**rplI 50S ribosomal protein L9 in Vibrio parahaemolyticus**

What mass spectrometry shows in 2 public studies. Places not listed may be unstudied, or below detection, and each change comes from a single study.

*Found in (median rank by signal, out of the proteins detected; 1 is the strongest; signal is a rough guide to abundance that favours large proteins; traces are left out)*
  biofilm: no. 27 of 1600 (1 study)
  cultured cells: no. 57 of 2200 (1 study)

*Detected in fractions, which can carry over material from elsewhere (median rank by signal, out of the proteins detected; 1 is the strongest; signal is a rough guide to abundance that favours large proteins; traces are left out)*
  cultured cells, culture medium: no. 83 of 790 (1 study)